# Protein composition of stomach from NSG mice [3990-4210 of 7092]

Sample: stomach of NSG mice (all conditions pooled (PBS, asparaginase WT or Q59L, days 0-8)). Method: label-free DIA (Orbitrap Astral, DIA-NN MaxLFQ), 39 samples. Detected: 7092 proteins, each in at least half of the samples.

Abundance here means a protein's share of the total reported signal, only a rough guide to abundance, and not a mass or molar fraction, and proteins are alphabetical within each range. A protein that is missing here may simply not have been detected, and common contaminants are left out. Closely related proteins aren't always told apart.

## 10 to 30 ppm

| gene | accession | protein name |
| --- | --- | --- |
| Abcb9 | Q9JJ59 | ABC-type oligopeptide transporter ABCB9 |
| Abcc4 | E9Q236 | ATP-binding cassette sub-family C member 4 |
| Abcg2 | Q7TMS5 | Broad substrate specificity ATP-binding cassette transporter ABCG2 |
| Abhd1 | Q9QZC8 | Protein ABHD1 |
| Ache | P21836 | Acetylcholinesterase |
| Acp2 | P24638 | Lysosomal acid phosphatase |
| Akr1c12 | Q9JLI0 | Aldo-keto reductase a |
| Alg1 | Q921Q3 | Chitobiosyldiphosphodolichol beta-mannosyltransferase |
| Alox12 | P39655 | Polyunsaturated fatty acid lipoxygenase ALOX12 |
| Anks1a | P59672 | Ankyrin repeat and SAM domain-containing protein 1A |
| Arhgap18 | Q8K0Q5 | Rho GTPase-activating protein 18 |
| Arhgef5 | E9Q7D5 | Rho guanine nucleotide exchange factor 5 |
| Arid1b | E9Q4N7 | AT-rich interactive domain-containing protein 1B |
| Armc8 | Q9DBR3 | Armadillo repeat-containing protein 8 |
| Atad2b | E9Q166 | ATPase family, AAA domain containing 2B |
| Atp2c1 | Q80XR2 | Calcium-transporting ATPase type 2C member 1 |
| Atxn2 | O70305 | Ataxin-2 |
| Aup1 | P70295 | Lipid droplet-regulating VLDL assembly factor AUP1 |
| Bak1 | O08734 | Bcl-2 homologous antagonist/killer |
| Bcar1 | Q61140 | Breast cancer anti-estrogen resistance protein 1 |
| Bicdl2 | Q8CHW5 | BICD family-like cargo adapter 2 |
| Bod1l | E9Q6J5 | Biorientation of chromosomes in cell division protein 1-like 1 |
| Braf | P28028 | Serine/threonine-protein kinase B-raf |
| Brcc3 | P46737 | Lys-63-specific deubiquitinase BRCC36 |
| Bysl | O54825 | Bystin |
| C2cd2l | Q80X80 | Phospholipid transfer protein C2CD2L |
| C9 | P06683 | Complement component C9 |
| Casp7 | P97864 | Caspase-7 |
| Casz1 | Q9CWL2 | Zinc finger protein castor homolog 1 |
| Cd2bp2 | Q9CWK3 | CD2 antigen cytoplasmic tail-binding protein 2 |
| Cdc16 | Q8R349 | Cell division cycle protein 16 homolog |
| Cdh11 | P55288 | Cadherin-11 |
| Cdk1 | P11440 | Cyclin-dependent kinase 1 |
| Cdk4 | P30285 | Cyclin-dependent kinase 4 |
| Cdkn2aip | Q8BI72 | CDKN2A-interacting protein |
| Cep170b | Q80U49 | Centrosomal protein of 170 kDa protein B |
| Cfi | Q61129 | Complement factor I |
| Churc1 | Q6DG52 | Protein Churchill |
| Clasp1 | Q80TV8 | CLIP-associating protein 1 |
| Clec16a | Q80U30 | Protein CLEC16A |
| Clic5 | Q8BXK9 | Chloride intracellular channel protein 5 |
| Commd4 | Q9CQ02 | COMM domain-containing protein 4 |
| Commd9 | Q8K2Q0 | COMM domain-containing protein 9 |
| Coq8b | Q566J8 | Atypical kinase COQ8B, mitochondrial |
| Cracdl | E9Q3M9 | Capping protein inhibiting regulator of actin like |
| Csf2rb | P26955 | Cytokine receptor common subunit beta |
| Cul4b | A2A432 | Cullin-4B |
| Cyp2b10 | P12791 | Cytochrome P450 2B10 |
| Dcaf5 | Q80T85 | DDB1- and CUL4-associated factor 5 |
| Dennd2d | Q91VV4 | DENN domain-containing protein 2D |
| Dhcr7 | O88455 | 7-dehydrocholesterol reductase |
| Dmxl2 | Q8BPN8 | DmX-like protein 2 |
| Dnaaf10 | Q8BGF3 | Dynein axonemal assembly factor 10 |
| Dnajc7 | Q9QYI3 | DnaJ homolog subfamily C member 7 |
| Dpp10 | Q6NXK7 | Inactive dipeptidyl peptidase 10 |
| Dpy19l1 | A6X919 | Protein C-mannosyl-transferase DPY19L1 |
| Dtd2 | Q8BHA3 | D-aminoacyl-tRNA deacylase 2 |
| Dus3l | Q91XI1 | tRNA-dihydrouridine(47) synthase [NAD(P)(+)]-like |
| Ebp | P70245 | 3-beta-hydroxysteroid-Delta(8),Delta(7)-isomerase |
| Ece1 | Q4PZA2 | Endothelin-converting enzyme 1 |
| Efemp2 | Q9WVJ9 | EGF-containing fibulin-like extracellular matrix protein 2 |
| Eif2s3y | Q9Z0N2 | Eukaryotic translation initiation factor 2 subunit 3, Y-linked |
| Emg1 | O35130 | Ribosomal RNA small subunit methyltransferase NEP1 |
| Eml3 | Q8VC03 | Echinoderm microtubule-associated protein-like 3 |
| Enpp5 | Q9EQG7 | Ectonucleotide pyrophosphatase/phosphodiesterase family member 5 |
| Ergic3 | Q9CQE7 | Endoplasmic reticulum-Golgi intermediate compartment protein 3 |
| Etfrf1 | Q91V16 | Electron transfer flavoprotein regulatory factor 1 |
| Evl | P70429 | Ena/VASP-like protein |
| Exoc6b | A6H5Z3 | Exocyst complex component 6B |
| Fam107b | Q3TGF2 | Protein FAM107B |
| Fbln2 | P37889 | Fibulin-2 |
| Fbxo4 | Q8CHQ0 | F-box only protein 4 |
| Fmnl1 | Q9JL26 | Formin-like protein 1 |
| Fut2 | Q9JL27 | Galactoside alpha-(1,2)-fucosyltransferase 2 |
| Galt | Q03249 | Galactose-1-phosphate uridylyltransferase |
| Gja1 | P23242 | Gap junction alpha-1 protein |
| Gk5 | Q8BX05 | Glycerol kinase 5 |
| Gm2a | Q60648 | Ganglioside GM2 activator |
| Gnb5 | P62881 | Guanine nucleotide-binding protein subunit beta-5 |
| Gnl3 | Q8CI11 | Guanine nucleotide-binding protein-like 3 |
| Golga1 | Q9CW79 | Golgin subfamily A member 1 |
| Gstm6 | O35660 | Glutathione S-transferase Mu 6 |
| Gyg1 | Q9R062 | Glycogenin-1 |
| H2bu2 | Q9D2U9 | H2B.U histone 2 |
| Hmgb3 | O54879 | High mobility group protein B3 |
| Hyi | Q8R1F5 | Putative hydroxypyruvate isomerase |
| Iba57 | Q8CAK1 | Iron-sulfur cluster assembly factor IBA57, mitochondrial |
| Igsf8 | Q8R366 | Immunoglobulin superfamily member 8 |
| Ikbkb | O88351 | Inhibitor of nuclear factor kappa-B kinase subunit beta |
| Il18 | P70380 | Interleukin-18 |
| Il1rap | Q61730 | Interleukin-1 receptor accessory protein |
| Ints1 | Q6P4S8 | Integrator complex subunit 1 |
| Ints7 | Q7TQK1 | Integrator complex subunit 7 |
| Ipo9 | Q91YE6 | Importin-9 |
| Itgb6 | Q9Z0T9 | Integrin beta-6 |
| Kiaa2013 | Q91X21 | Uncharacterized protein KIAA2013 |
| Kpna6 | O35345 | Importin subunit alpha-7 |
| Lamc2 | Q61092 | Laminin subunit gamma-2 |
| Lipe | P54310 | Hormone-sensitive lipase |
| Liph | Q8CIV3 | Lipase member H |
| Lonp2 | Q9DBN5 | Lon protease homolog 2, peroxisomal |
| Lpcat2 | Q8BYI6 | Lysophosphatidylcholine acyltransferase 2 |
| Lratd2 | D3YXJ5 | LRAT domain containing 1 |
| Lsm14a | Q8K2F8 | Protein LSM14 homolog A |
| Mad1l1 | Q9WTX8 | Mitotic spindle assembly checkpoint protein MAD1 |
| Manba | Q8K2I4 | Beta-mannosidase |
| Mbd3 | Q9Z2D8 | Methyl-CpG-binding domain protein 3 |
| Meak7 | Q8K0P3 | MTOR-associated protein MEAK7 |
| Med17 | Q8VCD5 | Mediator of RNA polymerase II transcription subunit 17 |
| Mfap1a/Mfap1b | C0HKD8 | Microfibrillar-associated protein 1A |
| Mical2 | Q8BML1 | [F-actin]-monooxygenase MICAL2 |
| Mien1 | Q9CQ86 | Migration and invasion enhancer 1 |
| Mmab | Q9D273 | Corrinoid adenosyltransferase MMAB |
| Mrps35 | Q8BJZ4 | Small ribosomal subunit protein mS35 |
| Msh6 | P54276 | DNA mismatch repair protein Msh6 |
| Naalad2 | Q9CZR2 | N-acetylated-alpha-linked acidic dipeptidase 2 |
| Napb | P28663 | Beta-soluble NSF attachment protein |
| Nckipsd | Q9ESJ4 | NCK-interacting protein with SH3 domain |
| Nefm | P08553 | Neurofilament medium polypeptide |
| Nemp1 | Q6ZQE4 | Nuclear envelope integral membrane protein 1 |
| Nes | Q6P5H2 | Nestin |
| Nfic | P70255 | Nuclear factor 1 C-type |
| Nrp1 | P97333 | Neuropilin-1 |
| Nup160 | Q9Z0W3 | Nuclear pore complex protein Nup160 |
| Nup37 | Q9CWU9 | Nucleoporin Nup37 |
| Nup85 | Q8R480 | Nuclear pore complex protein Nup85 |
| Osbpl8 | B9EJ86 | Oxysterol-binding protein-related protein 8 |
| P2rx4 | Q9JJX6 | P2X purinoceptor 4 |
| Pacs2 | Q3V3Q7 | Phosphofurin acidic cluster sorting protein 2 |
| Pals1 | Q9JLB2 | Protein PALS1 |
| Papola | Q61183 | Poly(A) polymerase alpha |
| Parl | Q5XJY4 | Presenilin-associated rhomboid-like protein, mitochondrial |
| Parp4 | E9PYK3 | Protein mono-ADP-ribosyltransferase PARP4 |
| Pcolce | Q61398 | Procollagen C-endopeptidase enhancer 1 |
| Pecr | Q99MZ7 | Peroxisomal trans-2-enoyl-CoA reductase |
| Pga5 | Q9D106 | Pepsin A-5 |
| Phactr4 | Q501J7 | Phosphatase and actin regulator 4 |
| Phc2 | Q9QWH1 | Polyhomeotic-like protein 2 |
| Pip5k1c | O70161 | Phosphatidylinositol 4-phosphate 5-kinase type-1 gamma |
| Pkp4 | Q68FH0 | Plakophilin-4 |
| Plekha2 | Q9ERS5 | Pleckstrin homology domain-containing family A member 2 |
| Plekhf2 | Q91WB4 | Pleckstrin homology domain-containing family F member 2 |
| Polr3e | Q9CZT4 | DNA-directed RNA polymerase III subunit RPC5 |
| Popdc2 | Q9ES82 | Popeye domain-containing protein 2 |
| Ppil3 | Q9D6L8 | Peptidyl-prolyl cis-trans isomerase-like 3 |
| Ppip5k2 | Q6ZQB6 | Inositol hexakisphosphate and diphosphoinositol-pentakisphosphate kinase 2 |
| Ppp1r2 | Q9DCL8 | Protein phosphatase inhibitor 2 |
| Ppp1r9b | Q6R891 | Neurabin-2 |
| Ppt2 | O35448 | Lysosomal thioesterase PPT2 |
| Prmt3 | Q922H1 | Protein arginine N-methyltransferase 3 |
| Prodh | Q9WU79 | Proline dehydrogenase 1, mitochondrial |
| Psapl1 | Q8C1C1 | Proactivator polypeptide-like 1 |
| Ptpmt1 | Q66GT5 | Phosphatidylglycerophosphatase and protein-tyrosine phosphatase 1 |
| Ptpra | P18052 | Receptor-type tyrosine-protein phosphatase alpha |
| Ptprk | P35822 | Receptor-type tyrosine-protein phosphatase kappa |
| Ptrhd1 | D3Z4S3 | Putative peptidyl-tRNA hydrolase PTRHD1 |
| Pts | Q9R1Z7 | 6-pyruvoyl tetrahydrobiopterin synthase |
| Pus1 | Q9WU56 | Pseudouridylate synthase 1 homolog |
| Q9D7E4 | Q9D7E4 | UPF0449 protein C19orf25 homolog |
| Rab12 | P35283 | Ras-related protein Rab-12 |
| Rab24 | P35290 | Ras-related protein Rab-24 |
| Rab3ip | Q68EF0 | Rab-3A-interacting protein |
| Rabep1 | O35551 | Rab GTPase-binding effector protein 1 |
| Rbbp5 | Q8BX09 | Retinoblastoma-binding protein 5 |
| Reps1 | O54916 | RalBP1-associated Eps domain-containing protein 1 |
| Rfc2 | Q9WUK4 | Replication factor C subunit 2 |
| Rlig1 | Q8BHN7 | RNA ligase 1 |
| Rnf20 | Q5DTM8 | E3 ubiquitin-protein ligase BRE1A |
| Ror2 | Q9Z138 | Tyrosine-protein kinase transmembrane receptor ROR2 |
| Rpap3 | Q9D706 | RNA polymerase II-associated protein 3 |
| Rsrc2 | A2RTL5 | Arginine/serine-rich coiled-coil protein 2 |
| Rufy2 | Q8R4C2 | RUN and FYVE domain-containing protein 2 |
| Rwdd4 | Q9CPR1 | RWD domain-containing protein 4 |
| Scg5 | P12961 | Neuroendocrine protein 7B2 |
| Scyl1 | Q9EQC5 | N-terminal kinase-like protein |
| Sdf2 | Q9DCT5 | Stromal cell-derived factor 2 |
| Sdr9c7 | Q8K3P0 | Short-chain dehydrogenase/reductase family 9C member 7 |
| Sh3gl2 | Q62420 | Endophilin-A1 |
| Slc30a5 | Q8R4H9 | Proton-coupled zinc antiporter SLC30A5 |
| Slc4a7 | Q8BTY2 | Sodium bicarbonate cotransporter 3 |
| Slc9a2 | Q3ZAS0 | Sodium/hydrogen exchanger 2 |
| Slc9a6 | A1L3P4 | Sodium/hydrogen exchanger 6 |
| Sltm | Q8CH25 | SAFB-like transcription modulator |
| Smad1 | P70340 | Mothers against decapentaplegic homolog 1 |
| Snrpc | Q62241 | U1 small nuclear ribonucleoprotein C |
| Spats2l | Q91WJ7 | SPATS2-like protein |
| Specc1l | Q2KN98 | Cytospin-A |
| Sptb | P15508 | Spectrin beta chain, erythrocytic |
| Sqle | P52019 | Squalene monooxygenase |
| Srgap2 | Q91Z67 | SLIT-ROBO Rho GTPase-activating protein 2 |
| Stag1 | Q9D3E6 | Cohesin subunit SA-1 |
| Stat6 | P52633 | Signal transducer and transcription activator 6 |
| Stim2 | P83093 | Stromal interaction molecule 2 |
| Strn3 | Q9ERG2 | Striatin-3 |
| Strn4 | P58404 | Striatin-4 |
| Syt1 | P46096 | Synaptotagmin-1 |
| Tcf25 | Q8R3L2 | Ribosome quality control complex subunit TCF25 |
| Tcof1 | O08784 | Treacle protein |
| Tfip11 | Q9ERA6 | Tuftelin-interacting protein 11 |
| Thoc6 | Q5U4D9 | THO complex subunit 6 homolog |
| Thumpd3 | P97770 | tRNA (guanine(6)-N(2))-methyltransferase THUMP3 |
| Tmem263 | Q9DAM7 | Transmembrane protein 263 |
| Tmem41b | Q8K1A5 | Transmembrane protein 41B |
| Tom1l1 | Q923U0 | TOM1-like protein 1 |
| Trim47 | Q8C0E3 | E3 ubiquitin-protein ligase TRIM47 |
| Trip12 | G5E870 | E3 ubiquitin-protein ligase TRIP12 |
| Trmt2a | Q8BNV1 | tRNA (uracil-5-)-methyltransferase homolog A |
| Trpm4 | Q7TN37 | Transient receptor potential cation channel subfamily M member 4 |
| Ubfd1 | Q78JW9 | Ubiquitin domain-containing protein UBFD1 |
| Uevld | Q3U1V6 | Ubiquitin-conjugating enzyme E2 variant 3 |
| Usp25 | P57080 | Ubiquitin carboxyl-terminal hydrolase 25 |
| Usp32 | F8VPZ3 | Ubiquitin carboxyl-terminal hydrolase 32 |
| Vnn1 | Q9Z0K8 | Pantetheinase |
| Vps13d | B1ART2 | Vacuolar protein sorting 13D |
| Vps4a | Q8VEJ9 | Vacuolar protein sorting-associated protein 4A |
| Wdr26 | Q8C6G8 | WD repeat-containing protein 26 |
| Wdr91 | Q7TMQ7 | WD repeat-containing protein 91 |
| Wls | Q6DID7 | Protein wntless homolog |
| Xrcc1 | Q60596 | DNA repair protein XRCC1 |
| Zc3h14 | Q8BJ05 | Zinc finger CCCH domain-containing protein 14 |
| Zdhhc5 | Q8VDZ4 | Palmitoyltransferase ZDHHC5 |